L-ascorbate peroxidase (VIT_03s0038g02320) in Vitis vinifera

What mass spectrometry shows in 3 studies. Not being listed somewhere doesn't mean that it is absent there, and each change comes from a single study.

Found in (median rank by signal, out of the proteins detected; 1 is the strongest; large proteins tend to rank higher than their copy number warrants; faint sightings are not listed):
leaf (Vitis vinifera with Grapevine red blotch virus)  no. 160 of 3000 (1 study)
leaf  no. 170 of 2900 (1 study)
young leaf (Vitis vinifera with Grapevine red blotch virus)  no. 230 of 2400 (1 study)
young leaf  no. 230 of 2400 (1 study)
leaf petiole (Vitis vinifera with Grapevine red blotch virus)  no. 570 of 4000 (1 study)
leaf petiole  no. 580 of 3900 (1 study)
berry skin (Vitis vinifera with Vitis berlandieri with Vitis riparia)  no. 420 of 1000 (1 study)
berry skin (Vitis vinifera with Vitis labrusca)  no. 420 of 820 (1 study)
berry skin  no. 610 of 1000 (1 study)
berry mesocarp  no. 800 of 1400 (1 study)

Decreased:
berry mesocarp of Niagara Rosada grapevine | veraison vs pre-veraison | 2.9x (n=3)
berry mesocarp of Niagara Rosada grapevine | post-veraison vs pre-veraison | 3.5x (n=3)